Fecal metabolites of male wild-type mice on a high-fat diet

Feces were collected from male wild-type mice fed a diet with 60% of calories from fat and given water by gavage as the vehicle control. They served as controls in a study of azelaic acid, a dicarboxylic acid that activates the ectopic olfactory receptor Olfr544 in the gut. Metabolites were extracted with methanol, derivatized by methoximation and silylation, and measured by gas chromatography–time-of-flight mass spectrometry.

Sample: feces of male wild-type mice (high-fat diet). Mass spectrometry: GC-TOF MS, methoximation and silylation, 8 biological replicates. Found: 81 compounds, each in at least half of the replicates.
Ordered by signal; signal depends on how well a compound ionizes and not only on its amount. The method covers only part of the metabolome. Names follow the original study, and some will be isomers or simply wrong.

1. Palmitic acid
2. Stearic acid
3. Deoxycholic acid
4. Oleic acid
5. Pentadecanoic acid
6. Leucine
7. Glucose
8. 5-Aminovaleric acid
9. Alanine
10. Uracil
11. Isoleucine
12. Xylose
13. Mannose
14. Hypoxanthine
15. Tagatose
16. Linoleic acid
17. Heptadecanoic acid
18. Myristic acid
19. Glycerol
20. Arachidic acid
21. Lignoceric acid
22. Tyrosine
23. Cholic acid
24. Fucose
25. Lyxose
26. Pyroglutamic acid
27. Phenylalanine
28. Inosine
29. Methionine
30. Phenylacetic acid
31. Phytol
32. Beta-alanine
33. Phosphate
34. Chenodeoxycholic acid
35. Thymine
36. Palmitoleic acid
37. Guanosine
38. MG 16:0
39. Guanine
40. Uridine
41. 3-Aminoisobutyric acid
42. Glycerol 1-phosphate
43. Adenosine
44. Ornithine
45. 2-Hydroxyvaleric acid
46. myo-Inositol
47. Methionine sulfoxide
48. Sucrose
49. Phosphoethanolamine
50. Urea
51. Threonine
52. Taurine
53. Squalene
54. Decanoic acid
55. Serine
56. Linolenic acid
57. Methylamine
58. Ursodeoxycholic acid
59. Dodecanoic acid
60. 6-Phosphogluconic acid
61. Cellobiose
62. 2-Oxoadipic acid
63. Dihydroxyacetone
64. Trehalose
65. Fuculose
66. 2-Ketoisocaproic acid
67. Fumaric acid
68. Tyrosol
69. Lysine
70. Spermidine
71. Glycolic acid
72. Succinic acid
73. Nonanoic acid
74. Threose
75. Homoserine
76. Glutamic acid
77. Aspartic acid
78. GABA
79. Glyceric acid
80. Uric acid
81. Xanthurenic acid

Long-chain saturated fatty acids, palmitic and stearic acid, sit at the top, consistent with unabsorbed fat from a lard-rich diet. Deoxycholic acid, a secondary bile acid made by gut bacteria from cholic acid, is far more intense than cholic acid itself. Bacterial products such as 5-aminovaleric acid and phenylacetic acid also appear among the signals.